== Effect of the Arp2/3 inhibitor CK-666 on proteins co-purifying with IRSp53-GFP in mouse CAD cells ==

Mouse CAD neuronal cells expressing GFP-tagged IRSp53 were treated for 1 h with 50 µM CK-666 or with DMSO, and GFP-trap beads then captured the bait with its partners. IRSp53 is an I-BAR domain protein that bends membranes outward and links them to linear actin polymerases and to Eps8. CK-666 blocks the Arp2/3 complex, which nucleates branched actin networks.

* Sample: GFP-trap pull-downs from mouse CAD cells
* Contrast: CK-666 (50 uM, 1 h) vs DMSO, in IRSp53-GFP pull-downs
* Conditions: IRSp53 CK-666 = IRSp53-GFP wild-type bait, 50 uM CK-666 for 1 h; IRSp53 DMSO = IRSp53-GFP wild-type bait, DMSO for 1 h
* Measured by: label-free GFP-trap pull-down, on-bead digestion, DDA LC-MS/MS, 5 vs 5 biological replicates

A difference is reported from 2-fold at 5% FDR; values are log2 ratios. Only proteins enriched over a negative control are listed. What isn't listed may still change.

Of 682 proteins tested, 2 were higher and 1 lower in “IRSp53 CK-666” than in “IRSp53 DMSO”.

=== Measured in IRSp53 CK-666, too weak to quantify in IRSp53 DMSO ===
Gelsolin (Gsn): 4/5 replicates; Unconventional myosin-Ic (Myo1c): 5/5 replicates.

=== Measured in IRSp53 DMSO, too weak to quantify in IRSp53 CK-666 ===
Ribosome biogenesis protein BRX1 homolog (Brix1): 4/5 replicates.

Very few proteins differ, which fits an IRSp53 interactome that is largely stable under Arp2/3 inhibition. Gelsolin and Myo1c, which also co-purify with Eps8, are detected only after CK-666, but this rests on presence or absence calls rather than graded changes.